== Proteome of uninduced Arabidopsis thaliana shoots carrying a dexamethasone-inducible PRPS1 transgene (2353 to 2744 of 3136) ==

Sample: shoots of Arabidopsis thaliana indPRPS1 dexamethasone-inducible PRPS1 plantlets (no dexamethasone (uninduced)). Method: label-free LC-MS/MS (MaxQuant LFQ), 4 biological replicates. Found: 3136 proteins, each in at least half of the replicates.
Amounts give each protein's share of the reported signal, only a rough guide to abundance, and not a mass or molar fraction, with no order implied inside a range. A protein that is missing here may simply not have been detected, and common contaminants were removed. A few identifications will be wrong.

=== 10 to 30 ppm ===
AAO2 (Indole-3-acetaldehyde oxidase) [Q7G192]; AAPT1/AAPT2 (Choline/ethanolaminephosphotransferase 1) [O82567]; ABCB19 (ABC transporter B family member 19) [Q9LJX0]; ABCF3 (ABC transporter F family member 3) [Q8H0V6]; ABCF4 (ABC transporter F family member 4) [Q9M1H3]; ABCG11 (ABC transporter G family member 11) [Q8RXN0]; ABCG22 (ABC transporter G family member 22) [Q93YS4]; ABH1 (Nuclear cap-binding protein subunit 1) [Q9SIU2]; ADT3 (Arogenate dehydratase 3, chloroplastic) [Q9ZUY3]; AGAL1 (Alpha-galactosidase 1) [Q9FT97]; AGD12 (ADP-ribosylation factor GTPase-activating protein AGD12) [Q9FVJ3]; AGO1 (Protein argonaute 1) [O04379]; AGO4 (Protein argonaute 4) [Q9ZVD5]; AHP2 (Histidine-containing phosphotransfer protein 2) [Q9ZNV8]; ALY3 (THO complex subunit 4C) [Q94EH8]; ALY4 (THO complex subunit 4D) [Q6NQ72]; APT3 (Adenine phosphoribosyltransferase 3) [Q9SUW2]; ARP7 (Actin-related protein 7) [Q8L4Y5]; ASA2 (Anthranilate synthase alpha subunit 2, chloroplastic) [P32069]; At1g07750 (RmlC-like cupins superfamily protein) [AT1G07750]; At1g09870 (histidine acid phosphatase family protein) [AT1G09870]; At1g14650 (Probable splicing factor 3A subunit 1) [Q8RXF1]; AT1G18270 (ketose-bisphosphate aldolase class-II family protein); AT1G21080 (DNAJ heat shock N-terminal domain-containing protein); AT1G22330 (RNA-binding (RRM/RBD/RNP motifs) family protein).
At1g23100 (GroES-like family protein) [AT1G23100]; At1g23130 (Polyketide cyclase/dehydrase and lipid transport superfamily protein) [AT1G23130]; At1g26460 (Pentatricopeptide repeat-containing protein At1g26460, mitochondrial) [Q9FZD1]; At1g27530 (Ubiquitin-fold modifier-conjugating enzyme 1) [Q9SXC8]; AT1G29850 (double-stranded DNA-binding family protein); At1g31850 (Probable methyltransferase PMT20) [Q9C6S7]; At1g33040 (Nascent polypeptide-associated complex subunit alpha-like protein 5) [Q8LGC6]; At1g43690 (ubiquitin interaction motif-containing protein) [AT1G43690]; AT1G44835 (YbaK/aminoacyl-tRNA synthetase-associated domain); At1g47710 (Serpin-ZX) [Q9S7T8]; At1g55890 (Small ribosomal subunit protein mS78 (rPPR3a)) [Q9LG23]; At1g59960 (NAD(P)-linked oxidoreductase superfamily protein) [AT1G59960]; AT1G65270 (unknown protein); AT1G66070 (Translation initiation factor eIF3 subunit); At1g66530 (Arginine--tRNA ligase, cytoplasmic) [Q9C713]; At1g74640 (alpha/beta-Hydrolases superfamily protein) [AT1G74640]; At1g76200 (NADH dehydrogenase [ubiquinone] 1 beta subcomplex subunit 2) [Q8LDK3]; At1g76810 (eukaryotic translation initiation factor 2 (eIF-2) family protein) [AT1G76810]; At1g77670 (Pyridoxal phosphate (PLP)-dependent transferases superfamily protein) [AT1G77670]; At1g77710 (Ubiquitin-fold modifier 1) [Q9CA23]; At1g79990 (Coatomer subunit beta'-1) [Q9CAA0]; At1g80930 (MIF4G domain-containing protein / MA3 domain-containing protein) [AT1G80930]; At2g02050 (NADH dehydrogenase [ubiquinone] 1 beta subcomplex subunit 7) [Q9SKC9]; At2g03510 (SPFH/Band 7/PHB domain-containing membrane-associated protein family) [AT2G03510]; At2g18510 (RNA-binding (RRM/RBD/RNP motifs) family protein) [AT2G18510].
At2g20920 (Protein of unknown function (DUF3353)) [AT2G20920]; At2g25280 (Protein MEMO1) [AT2G25280]; At2g25310 (Protein of unknown function (DUF2012)) [AT2G25310]; At2g25430 (Putative clathrin assembly protein At2g25430) [Q8LF20]; At2g25800 (Protein of unknown function (DUF810)) [AT2G25800]; At2g26730 (Probable inactive receptor kinase At2g26730) [O48788]; At2g27290 (Protein of unknown function (DUF1279)) [AT2G27290]; At2g28430 (unknown protein) [AT2G28430]; At2g32600 (hydroxyproline-rich glycoprotein family protein) [AT2G32600]; AT2G32650 (RmlC-like cupins superfamily protein); AT2G34510.1 (Protein of unknown function, DUF642); At2g35010 (Thioredoxin O1, mitochondrial) [O64764]; At2g35450 (catalytics) [AT2G35450]; AT2G37970.1 (SOUL heme-binding family protein); At2g38770 (P-loop containing nucleoside triphosphate hydrolases superfamily protein) [AT2G38770]; At2g44230 (Plant protein of unknown function (DUF946)) [AT2G44230]; At2g44790 (Uclacyanin-2) [O80517]; At2g45060 (Alanine-tRNA ligase) [AT2G45060]; At2g47250 (Probable pre-mRNA-splicing factor ATP-dependent RNA helicase DEAH3) [O22899]; At2g47970 (NPL4-like protein 2) [O82264]; AT3G01060 (unknown protein); AT3G05000.1 (Transport protein particle (TRAPP) component); At3g05230 (Signal peptidase complex subunit 3A) [Q9MA96]; At3g05280 (Integral membrane Yip1 family protein) [AT3G05280]; At3g05600 (alpha/beta-Hydrolases superfamily protein) [AT3G05600].
AT3G07720.1 (Galactose oxidase/kelch repeat superfamily protein); AT3G07810 (RNA-binding (RRM/RBD/RNP motifs) family protein); AT3G11800 (unknown protein); AT3G12080 (GTP-binding family protein); At3g13560 (Glucan endo-1,3-beta-glucosidase 4) [Q94CD8]; At3g18410 (NADH dehydrogenase [ubiquinone] 1 beta subcomplex subunit 10-B) [Q94C12]; At3g20370 (TRAF-like family protein) [AT3G20370]; At3g22845 (Transmembrane emp24 domain-containing protein p24beta3) [Q9LIL4]; AT3G23570.1 (alpha/beta-Hydrolases superfamily protein); At3g27570 (Sucrase/ferredoxin-like family protein) [AT3G27570]; At3g46100 (Histidine--tRNA ligase, chloroplastic/mitochondrial) [O82413]; At3g46630 (Protein of unknown function (DUF3223)) [AT3G46630]; AT3G53470 (unknown protein); AT3G54760 (dentin sialophosphoprotein-related); At3g56290 (unknown protein) [AT3G56290]; AT3G60340 (alpha/beta-Hydrolases superfamily protein); At3g60450 (Phosphoglycerate mutase family protein) [AT3G60450]; At3g62110 (Pectin lyase-like superfamily protein) [AT3G62110]; At4g01883 (Polyketide cyclase / dehydrase and lipid transport protein) [AT4G01883]; At4g02340 (alpha/beta-Hydrolases superfamily protein) [AT4G02340]; AT4G10000 (Thioredoxin family protein); AT4G10750.1 (Phosphoenolpyruvate carboxylase family protein); At4g14360 (Probable methyltransferase PMT3) [Q93YV7]; AT4G15020.2 (hAT transposon superfamily); At4g15620 (CASP-like protein 1E2) [O23413].
AT4G16380 (Heavy metal transport/detoxification superfamily protein); AT4G17140.1 (pleckstrin homology (PH) domain-containing protein); At4g17260 (Lactate/malate dehydrogenase family protein) [AT4G17260]; AT4G20760.1 (NAD(P)-binding Rossmann-fold superfamily protein); AT4G24920 (secE/sec61-gamma protein transport protein); At4g24930 (Thylakoid lumenal 17.9 kDa protein, chloroplastic) [Q9SW33]; At4g25900 (Galactose mutarotase-like superfamily protein) [AT4G25900]; AT4G29260.1 (HAD superfamily, subfamily IIIB acid phosphatase); AT4G30310 (FGGY family of carbohydrate kinase); AT4G30996.1 (Protein of unknown function (DUF1068)); At4g31140 (Glucan endo-1,3-beta-glucosidase 5) [Q9M088]; AT4G33360 (NAD(P)-binding Rossmann-fold superfamily protein); AT4G33625 (FUNCTIONS IN: molecular_function unknown); At4g33640 (Costars family protein At4g33640) [Q8LBN7]; At4g35360 (Pantothenate kinase) [AT4G35360]; At4g35850 (Pentatricopeptide repeat-containing protein At4g35850, mitochondrial) [Q8VYR5]; AT4G37210 (Tetratricopeptide repeat (TPR)-like superfamily protein); AT4G38350.1 (Patched family protein); AT5G01010 (EXPRESSED IN: 23 plant structures); AT5G02740 (Ribosomal protein S24e family protein); At5g03345 (Membrane magnesium transporter) [Q2HIM5]; AT5G04420 (Galactose oxidase/kelch repeat superfamily protein); At5g04885 (Glycosyl hydrolase family protein) [AT5G04885]; AT5G05670 (signal recognition particle binding); At5g06660 (Protein of unknown function DUF106, transmembrane) [AT5G06660].
AT5G10330.3 (histidinol phosphate aminotransferase 1); At5g10730 (NAD(P)-binding Rossmann-fold superfamily protein) [AT5G10730]; At5g10780 (ER membrane protein complex subunit 4) [AT5G10780]; At5g13560 (unknown protein) [AT5G13560]; At5g13720 (Uncharacterized protein At5g13720) [AT5G13720]; At5g14170 (SWI/SNF complex component SNF12 homolog) [Q9FMT4]; AT5G15610 (Proteasome component (PCI) domain protein); At5g16150 (Plastidic glucose transporter 4) [Q56ZZ7]; At5g17190 (FUNCTIONS IN: molecular_function unknown) [AT5G17190]; At5g18400 (Anamorsin homolog) [Q8L7Z3]; AT5G21060 (Glyceraldehyde-3-phosphate dehydrogenase-like family protein); AT5G26280 (TRAF-like family protein); At5g27390 (Mog1/PsbP/DUF1795-like photosystem II reaction center PsbP family protein) [AT5G27390]; At5g27560 (Domain of unknown function (DUF1995)) [AT5G27560]; At5g35970 (P-loop containing nucleoside triphosphate hydrolases superfamily protein) [AT5G35970]; At5g38980 (unknown protein) [AT5G38980]; AT5G42070.1 (unknown protein); At5g42570 (B-cell receptor-associated 31-like) [AT5G42570]; At5g44320 (Eukaryotic translation initiation factor 3 subunit 7 (eIF-3)) [AT5G44320]; AT5G47860.1 (Protein of unknown function (DUF1350)); At5g57040 (Lactoylglutathione lyase / glyoxalase I family protein) [AT5G57040]; At5g57345 (unknown protein) [AT5G57345]; AT5G64250 (Aldolase-type TIM barrel family protein); ATHX (Thioredoxin X, chloroplastic) [Q8LD49]; ATR1 (NADPH--cytochrome P450 reductase 1) [Q9SB48].
BCA5 (Beta carbonic anhydrase 5, chloroplastic) [Q94CE3]; BCHC2 (BEACH domain-containing protein C2) [F4IG73]; BGAL6 (Beta-galactosidase 6) [Q9FFN4]; BGAL9 (Beta-galactosidase 9) [Q9SCV3]; BGLU32/BGLU31 (Beta-glucosidase 32) [Q9FLU8]; BIO2 (Biotin synthase, mitochondrial) [P54967]; BSL3/BSL2 (Serine/threonine-protein phosphatase BSL3) [Q9SHS7]; BXL6 (Probable beta-D-xylosidase 6) [Q9LXA8]; CALS10 (Callose synthase 10) [Q9SJM0]; CAX1 (Vacuolar cation/proton exchanger 1) [Q39253]; CBSCBS2 (SNF1-related protein kinase regulatory subunit gamma-1-like) [Q9CAR3]; CBSCBSPB3 (CBS domain-containing protein CBSCBSPB3) [Q9LF97]; CBSDUF1 (DUF21 domain-containing protein At4g14240) [Q67XQ0]; CCB3 (Protein COFACTOR ASSEMBLY OF COMPLEX C SUBUNIT B CCB3, chloroplastic) [Q8RWM7]; CESA1/CESA9 (Cellulose synthase A catalytic subunit 1 [UDP-forming]) [O48946]; CHI1 (Chalcone--flavanone isomerase 1) [P41088]; CHMP1B (ESCRT-related protein CHMP1B) [Q9SSM4]; CHUP1 (Protein CHUP1, chloroplastic) [Q9LI74]; CIPK26 (CBL-interacting serine/threonine-protein kinase 26) [Q84VQ3]; CLH1 (Chlorophyllase-1) [O22527]; CLPD (Chaperone protein ClpD, chloroplastic) [P42762]; COB (Protein COBRA) [Q94KT8]; COG1 (Conserved oligomeric Golgi complex subunit 1) [Q9FFF3]; COX5B-2 (Cytochrome c oxidase subunit 5b-2, mitochondrial) [Q9SSB8]; CPA (N-carbamoylputrescine amidase) [Q8VYF5].
CRP1 (Pentatricopeptide repeat-containing protein At5g42310, chloroplastic) [Q8L844]; CRR6 (Protein CHLORORESPIRATORY REDUCTION 6, chloroplastic) [O82258]; CRRSP38 (Cysteine-rich repeat secretory protein 38) [Q9LRJ9]; CSE (Caffeoylshikimate esterase) [Q9C942]; CSN5A (COP9 signalosome complex subunit 5a) [Q8LAZ7]; CSP3 (Cold shock domain-containing protein 3) [Q94C69]; CSP4 (Cold shock domain-containing protein 4) [Q38896]; CSY2 (Citrate synthase 2, peroxisomal) [Q9LXS6]; CTPA2 (Carboxyl-terminal-processing peptidase 2, chloroplastic) [O23614]; CUL4 (Cullin-4) [Q8LGH4]; CUT1 (3-ketoacyl-CoA synthase 6) [Q9XF43]; CWINV1 (Beta-fructofuranosidase, insoluble isoenzyme CWINV1) [Q43866]; CXE7 (Probable carboxylesterase 7) [Q9ZQ91]; CYB561A (Transmembrane ascorbate ferrireductase 1) [Q8L856]; CYP18-2 (Peptidyl-prolyl cis-trans isomerase CYP18-2) [Q9SIH1]; CYP19-4 (Peptidyl-prolyl cis-trans isomerase CYP19-4) [Q8LDP4]; CYP98A3 (Cytochrome P450 98A3) [O22203]; CYSD1 (Bifunctional L-3-cyanoalanine synthase/cysteine synthase D1) [Q9S6Z7]; DEGP5 (Protease Do-like 5, chloroplastic) [Q9SEL7]; DEK2 (DEK domain-containing chromatin-associated protein 2) [Q84JB7]; DEK4 (DEK domain-containing chromatin-associated protein 4) [F4K4Y5]; DLD (D-lactate dehydrogenase [cytochrome], mitochondrial) [Q94AX4]; DRT102 (DNA damage-repair/toleration protein DRT102) [Q05212]; DSK2A/DSK2B (Ubiquitin domain-containing protein DSK2a) [Q9SII9]; ECH (Golgi apparatus membrane protein-like protein ECHIDNA) [Q8LEK2].
ECI3 (Enoyl-CoA delta isomerase 3) [O23300]; ECT3 (YTH domain-containing protein ECT3) [F4K1Z0]; EGY1 (Probable zinc metalloprotease EGY1, chloroplastic) [Q949Y5]; EIF2A (Eukaryotic translation initiation factor 2 subunit alpha) [Q9FE78]; ENO1 (Enolase 1, chloroplastic) [Q9C9C4]; ENODL13 (Early nodulin-like protein 13) [Q8LC95]; ENT1 (Equilibrative nucleotide transporter 1) [Q8VXY7]; EPSIN2 (Clathrin interactor EPSIN 2) [Q67YI9]; ERDJ2A (DnaJ protein ERDJ2A) [Q0WT48]; ERDJ3B (DnaJ protein ERDJ3B) [Q9LZK5]; EXL2 (Protein EXORDIUM-like 2) [Q9FE06]; EXO70A1 (Exocyst complex component EXO70A1) [Q9LZD3]; EXO84B (Exocyst complex component EXO84B) [Q9LTB0]; EXPA1 (Expansin-A1) [Q9C554]; EXPA3 (Expansin-A3) [O80932]; F3H (Naringenin,2-oxoglutarate 3-dioxygenase) [Q9S818]; FATA2 (Oleoyl-acyl carrier protein thioesterase 2, chloroplastic) [Q9SV64]; FER (Receptor-like protein kinase FERONIA) [Q9SCZ4]; FHY (Bifunctional riboflavin kinase/FMN phosphatase) [Q84MD8]; FKBP15-1 (Peptidyl-prolyl cis-trans isomerase FKBP15-1) [Q38935]; FKBP20-2 (Peptidyl-prolyl cis-trans isomerase FKBP20-2, chloroplastic) [Q0WRJ7]; FLA18 (Fasciclin-like arabinogalactan protein 18) [Q93W32]; FLN2 (Fructokinase-like 2, chloroplastic) [F4I0K2]; FPGS1 (Folylpolyglutamate synthase) [F4K2A1]; FSD3 (Superoxide dismutase [Fe] 3, chloroplastic) [Q9FMX0].
FTSH12 (ATP-dependent zinc metalloprotease FTSH 12, chloroplastic) [Q9SAJ3]; FTSH3 (ATP-dependent zinc metalloprotease FTSH 3, mitochondrial) [Q84WU8]; FTSHI2 (Probable inactive ATP-dependent zinc metalloprotease FTSHI 2, chloroplastic) [A8MPR5]; FUC95A (Alpha-L-fucosidase 2) [Q8L7W8]; GAMMA-ADR (AP-1 complex subunit gamma-1) [Q84K16]; GAMMACA3 (Gamma carbonic anhydrase 3, mitochondrial) [Q94AU7]; GATC (Glutamyl-tRNA(Gln) amidotransferase subunit C, chloroplastic/mitochondrial) [F4JV80]; GID8 (Protein GID8 homolog) [Q84WK5]; GLCNAC1PUT1 (UDP-N-acetylglucosamine diphosphorylase 1) [Q940S3]; GNAT7 (GCN5-related N-acetyltransferase 7, chloroplastic) [Q94AC8]; GPP2 ((DL)-glycerol-3-phosphatase 2) [Q8VZP1]; GPX8 (Probable glutathione peroxidase 8) [Q8LBU2]; GRXS15 (Monothiol glutaredoxin-S15, mitochondrial) [Q8LBK6]; GSTF7 (Glutathione S-transferase F7) [Q9SRY5]; GSTZ1 (Glutathione S-transferase Z1) [Q9ZVQ3]; GYRA (DNA gyrase subunit A, chloroplastic/mitochondrial) [Q9CAF6]; HAG2 (Histone acetyltransferase type B catalytic subunit) [Q9FJT8]; HDT1 (Histone deacetylase HDT1) [Q9FVE6]; HOZ (Non-canonical heme oxygenase HOZ, chloroplastic) [Q8LDU1]; HPAT1 (Hydroxyproline O-arabinosyltransferase 1) [Q8W4E6]; HSP90-1 (Heat shock protein 90-1) [P27323]; IDH6 (Isocitrate dehydrogenase [NAD] catalytic subunit 6, mitochondrial) [Q8LG77]; ILL4 (IAA-amino acid hydrolase ILR1-like 4) [O04373]; IMPA6 (Importin subunit alpha-6) [Q9FWY7]; ISE2 (DExH-box ATP-dependent RNA helicase DExH15 chloroplastic) [B9DFG3].
KEA2 (K(+) efflux antiporter 2, chloroplastic) [O65272]; KIN10 (SNF1-related protein kinase catalytic subunit alpha KIN10) [Q38997]; LA1 (La protein 1) [Q93ZV7]; LACS6 (Long chain acyl-CoA synthetase 6, peroxisomal) [Q8LPS1]; LARP1A (La-related protein 1A) [Q940X9]; LECRKS1 (L-type lectin-domain containing receptor kinase S.1) [Q9M9E0]; LIP2 (Octanoyltransferase LIP2, mitochondrial) [Q9SXP7]; LPA2 (Protein LPA2) [F4KDA6]; LPAT1 (1-acyl-sn-glycerol-3-phosphate acyltransferase LPAT1, chloroplastic) [Q8GXU8]; LPAT2 (1-acyl-sn-glycerol-3-phosphate acyltransferase 2) [Q8LG50]; LPP3 (Putative lipid phosphate phosphatase 3, chloroplastic) [Q8LFD1]; LSM3A/LSM3B (Sm-like protein LSM3A) [Q9LMN4]; LTO1 (Thiol-disulfide oxidoreductase LTO1) [Q8L540]; LYM2 (LysM domain-containing GPI-anchored protein 2) [O23006]; MAP2B (Methionine aminopeptidase 2B) [Q56Y85]; MDH2 (Malate dehydrogenase 2, cytoplasmic) [P57106]; MES10 (Methylesterase 10) [Q8S9K8]; Mge2 (GrpE protein homolog 2, mitochondrial) [Q8LB47]; MIK2 (MDIS1-interacting receptor like kinase 2) [Q8VZG8]; MPC4 (Mitochondrial pyruvate carrier 4) [O49636]; MPK3 (Mitogen-activated protein kinase 3) [Q39023]; MRF1 (MA3 DOMAIN-CONTAINING TRANSLATION REGULATORY FACTOR 1) [Q94BR1]; MSBP2 (Membrane steroid-binding protein 2) [Q9M2Z4]; MSR2 (Protein MANNAN SYNTHESIS-RELATED 2) [Q0WPA5]; NADK2 (NAD kinase 2, chloroplastic) [Q9C5W3].
NADP-ME4 (NADP-dependent malic enzyme 4, chloroplastic) [Q9CA83]; NAP1;3 (Nucleosome assembly protein 1;3) [Q94K07]; NAPRT2/NAPRT1 (Nicotinate phosphoribosyltransferase 2) [Q84WV8]; NAT6 (Nucleobase-ascorbate transporter 6) [Q27GI3]; NBP35 (Cytosolic Fe-S cluster assembly factor NBP35) [Q8H1Q2]; NCBP (Eukaryotic translation initiation factor NCBP) [Q9FK59]; NEET (CDGSH iron-sulfur domain-containing protein NEET) [Q9FLI7]; NOP5-1 (Probable nucleolar protein 5-1) [O04658]; NPF2.10 (Protein NRT1/ PTR FAMILY 2.10) [Q944G5]; NSP2 (Thiohydroximate-O-sulfate sulfur/sulfate-lyase (nitrile-forming) NSP2) [O49326]; NTR1 (Thioredoxin reductase 1, mitochondrial) [Q39243]; NUDT14 (Nudix hydrolase 14, chloroplastic) [Q9SZ63]; OMR1 (Threonine dehydratase biosynthetic, chloroplastic) [Q9ZSS6]; ORP3C (Oxysterol-binding protein-related protein 3C) [Q93Y40]; OST1A (Dolichyl-diphosphooligosaccharide--protein glycosyltransferase subunit 1A) [Q9SFX3]; OVA7 (Serine--tRNA ligase, chloroplastic/mitochondrial) [Q8RWT8]; PANK2 (Pantothenate kinase 2) [Q8L5Y9]; PDAT1 (Phospholipid:diacylglycerol acyltransferase 1) [Q9FNA9]; PDF1A (Peptide deformylase 1A, chloroplastic/mitochondrial) [Q9FV53]; PDH-E1 BETA (Pyruvate dehydrogenase E1 component subunit beta-2, chloroplastic) [Q9C6Z3]; PDIL1-3 (Protein disulfide isomerase-like 1-3) [Q8VX13]; PDIL5-4 (Protein disulfide-isomerase 5-4) [Q9T042]; PER33 (Peroxidase 33) [P24101]; PER42 (Peroxidase 42) [Q9SB81]; PFK1 (ATP-dependent 6-phosphofructokinase 1) [Q9M0F9].
PHB6 (Prohibitin-6, mitochondrial) [Q9SIL6]; PI4KA1 (Phosphatidylinositol 4-kinase alpha 1) [Q9SXA1]; PIRL9 (Plant intracellular Ras-group-related LRR protein 9) [Q8VYG9]; PMK (Phosphomevalonate kinase, peroxisomal) [Q9C6T1]; PNSB3 (Photosynthetic NDH subunit of subcomplex B 3, chloroplastic) [Q9LU21]; PNSB4 (Photosynthetic NDH subunit of subcomplex B 4, chloroplastic) [Q8RXS1]; PPC4-2 (Probable protein phosphatase 2C 21) [O81716]; PPD2 (PsbP domain-containing protein 2, chloroplastic) [Q8VY52]; PPOX2 (Protoporphyrinogen oxidase 2, chloroplastic/mitochondrial) [Q8S9J1]; PRF3/PRF5 (Profilin-3) [Q9FE63]; PSA2 (Protein PHOTOSYSTEM I ASSEMBLY 2, chloroplastic) [O64750]; PSY1 (Phytoene synthase 1, chloroplastic) [P37271]; PTAC12 (Protein PLASTID TRANSCRIPTIONALLY ACTIVE 12, chloroplastic) [F4IHY7]; PTAC6 (PLASTID TRANSCRIPTIONALLY ACTIVE protein 6, chloroplastic) [Q9XI19]; PTI13 (PTI1-like tyrosine-protein kinase 3) [B9DFG5]; PU1 (Pullulanase 1, chloroplastic) [Q8GTR4]; PUMPKIN (Uridylate kinase PUMPKIN, chloroplastic) [Q9LSA9]; PVA11 (Vesicle-associated protein 1-1) [Q8VZ95]; PYL1 (Abscisic acid receptor PYL1) [Q8VZS8]; QUA3 (Probable pectin methyltransferase QUA3) [Q93W95]; RABA1F/RABA1G (Ras-related protein RABA1f) [Q9FJH0]; RABA4A (Ras-related protein RABA4a) [Q9FJN8]; RABD1 (Ras-related protein RABD1) [Q9ZRE2]; RABG3B (Ras-related protein RABG3b) [O04157]; RABG3C (Ras-related protein RABG3c) [Q9LW76].
RABG3E (Ras-related protein RABG3e) [Q9XI98]; RANBP1C (Ran-binding protein 1 homolog c) [P92985]; RBCX2 (Chaperonin-like RbcX protein 2, chloroplastic) [Q8L9X2]; RBP47B' (Polyadenylate-binding protein RBP47B') [Q8VXZ9]; RD21B (Probable cysteine protease RD21B) [Q9FMH8]; RE (Protein RETICULATA, chloroplastic) [B9DFK5]; RER3 (Protein RETICULATA-RELATED 3, chloroplastic) [Q9C9Z2]; RGTA1 (Geranylgeranyl transferase type-2 subunit alpha 1) [Q8VYB7]; RH22 (DEAD-box ATP-dependent RNA helicase 22) [Q944S1]; RH26/RH25 (DEAD-box ATP-dependent RNA helicase 26) [Q9FNM7]; RH39 (DEAD-box ATP-dependent RNA helicase 39) [Q56X76]; RHIP1 (RGS1-HXK1-interacting protein 1) [Q84K90]; RHM3 (Trifunctional UDP-glucose 4,6-dehydratase/UDP-4-keto-6-deoxy-D-glucose 3,5-epimerase/UDP-4-keto-L-rhamnose-reductase RHM3) [Q9LH76]; RNC1 (Ribonuclease III domain-containing protein RNC1, chloroplastic) [Q9SZV0]; RPL10AC (Large ribosomal subunit protein uL1x) [P59231]; RPL26B (Large ribosomal subunit protein uL24y) [Q9FJX2]; RPN3B (26S proteasome non-ATPase regulatory subunit 3 homolog B) [Q9LQR8]; RRA3 (Arabinosyltransferase RRA3) [Q9LN62]; SAC7 (Phosphoinositide phosphatase SAC7) [Q9C5G5]; SAD2 (Importin beta-like SAD2) [F4IRR2]; SAE2 (SUMO-activating enzyme subunit 2) [Q9SJT1]; SCAMP3/SCAMP5 (Secretory carrier-associated membrane protein 3) [Q9M5P2]; SCE1 (SUMO-conjugating enzyme SCE1) [Q42551]; SCPL26 (Serine carboxypeptidase-like 26) [Q9ZQQ0]; SCPL29 (Serine carboxypeptidase-like 29) [Q949Q7].
SDP6 (Glycerol-3-phosphate dehydrogenase SDP6, mitochondrial) [Q9SS48]; SDR (Tropinone reductase homolog At2g29360) [Q9ZW19]; SEC6 (Exocyst complex component SEC6) [Q94AI6]; SEOA (Protein SIEVE ELEMENT OCCLUSION A) [Q93XX2]; SG1 (protein SLOW GREEN 1, chloroplastic) [Q9LS48]; SGT1A (Protein SGT1 homolog A) [Q9SUR9]; SNF4 (Sucrose nonfermenting 4-like protein) [Q944A6]; SNX2A (Sorting nexin 2A) [Q8L5Z7]; SPT6 (Transcription elongation factor SPT6 homolog) [A8MS85]; SR1IP1 (BTB/POZ domain-containing protein SR1IP1) [Q66GP0]; SSL10 (Protein STRICTOSIDINE SYNTHASE-LIKE 10) [Q4V3D9]; SSU2 (3-isopropylmalate dehydratase small subunit 2) [Q9ZW84]; STR2 (Thiosulfate/3-mercaptopyruvate sulfurtransferase 2) [Q24JL3]; SUC1 (Sucrose transport protein SUC1) [Q39232]; SUMO2 (Small ubiquitin-related modifier 2) [Q9FLP6]; SYT5 (Synaptotagmin-5) [Q8L706]; TAF5 (Transcription initiation factor TFIID subunit 5) [Q6S7B0]; TIC100 (Protein TIC 100) [Q8LPR8]; TIM22-2 (Chloroplastic import inner membrane translocase subunit TIM22-2) [Q94EH2]; TIM23-2 (Mitochondrial import inner membrane translocase subunit TIM23-2) [Q38820]; TIR (Toll/interleukin-1 receptor-like protein) [Q9SSN3]; TMK4 (Receptor-like kinase TMK4) [Q9LK43]; TMN1 (Transmembrane 9 superfamily member 1) [Q940G0]; TOL9 (TOM1-like protein 9) [Q8L860]; TOPP6 (Serine/threonine-protein phosphatase PP1 isozyme 6) [P48486].
TPLATE (Protein TPLATE) [F4J8D3]; TRS130 (Trafficking protein particle complex II-specific subunit 130 homolog) [F4K0C4]; TUBA1 (Tubulin alpha-1 chain) [P11139]; UAH (Ureidoglycolate hydrolase) [Q8VXY9]; UGT78D2 (Flavonol 3-O-glucosyltransferase) [Q9LFJ8]; UGT84A4/UGT84A3 (UDP-glycosyltransferase 84A4) [O23402]; UGT85A2 (UDP-glycosyltransferase 85A2) [Q9ZWJ3]; UKL1/UKL2 (Uridine/cytidine kinase UKL1, chloroplastic) [Q9FKS0]; UROS (Uroporphyrinogen-III synthase, chloroplastic) [O48721]; UXS4/UXS2 (UDP-glucuronic acid decarboxylase 4) [Q8S8T4]; VAC14 (Protein VAC14 homolog) [Q9ZU97]; VPS35A (Vacuolar protein sorting-associated protein 35A) [Q7X659]; VTE1 (Tocopherol cyclase, chloroplastic) [Q94FY7]; WDL4 (Protein WVD2-like 4) [Q9SJ62]; WDL5 (Protein WVD2-like 5) [Q94C48]; XTH32 (Probable xyloglucan endotransglucosylase/hydrolase protein 32) [Q9SJL9]; ycf3 (Photosystem I assembly protein Ycf3) [P61843].